**Paternally-expressed gene 3 protein (Peg3), Rattus norvegicus**

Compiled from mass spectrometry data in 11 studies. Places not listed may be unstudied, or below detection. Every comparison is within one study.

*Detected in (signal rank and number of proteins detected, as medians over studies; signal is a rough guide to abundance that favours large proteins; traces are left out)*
  INS-1 cells | no. 420 of 5000 (1 study)
  INS-1E cells | no. 2100 of 10000 (1 study)
  primitive heart tube | no. 2000 of 7100 (1 study)
  neurointermediate lobe of pituitary | no. 2200 of 7000 (1 study)
  medial amygdala | no. 2600 of 4500 (1 study)
  heart primordium | no. 3400 of 7200 (1 study)
  cultured neuronal cells | no. 3700 of 6300 (1 study)
  bone marrow mesenchymal stromal cells | no. 4100 of 7300 (1 study)

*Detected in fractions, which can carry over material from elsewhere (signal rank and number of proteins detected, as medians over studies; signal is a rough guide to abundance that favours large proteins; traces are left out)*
  INS-1E cells, nucleus | no. 1200 of 9300 (1 study)
  INS-1E cells, membranes | no. 1500 of 9300 (1 study)

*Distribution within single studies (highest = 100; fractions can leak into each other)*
  fractions of INS-1E cells: nucleus 100, membranes 50, whole 33, cytoplasm 17

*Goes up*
  membrane-enriched fraction of rat L6 myoblast cell line differentiated into myotubes | 3 days of differentiation vs undifferentiated myoblasts | 1.5x (n=3)
  membrane-enriched fraction of rat L6 myoblast cell line differentiated into myotubes | 7-day myotubes vs undifferentiated myoblasts | 1.8x (n=3)

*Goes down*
  rat INS-1E insulinoma cells | thapsigargin 200 nM (16 h) vs untreated | 2.1x (n=2)
  rat INS-1E insulinoma cells | thapsigargin 200 nM (24 h) vs untreated | 2.2x (n=2)

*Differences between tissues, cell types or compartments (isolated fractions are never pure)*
  Rattus norvegicus INS-1E cells | cytoplasm vs total lysate | 2.5x lower (n=3)
  Rattus norvegicus INS-1E cells | nucleus vs total lysate | 2.9x higher (n=3)

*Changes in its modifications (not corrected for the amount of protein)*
  S674 phosphorylation (D4AB33): differentiated rat L6 myotubes | hyperosmotic stress vs untreated | 2.9x higher (n=3)
  S97 phosphorylation (D4AB33): differentiated rat L6 myotubes | thapsigargin vs untreated | 1.8x higher (n=4)
  S97 phosphorylation (D4AB33): differentiated rat L6 myotubes | hyperosmotic stress vs untreated | 4.1x higher (n=3)
  T25 phosphorylation (D4AB33): rat cardiac cells in an in vitro model of myocardial hypertrophy and fibrosis | myocardial hypertrophy and fibrosis model vs control | 2.2x higher (n=3)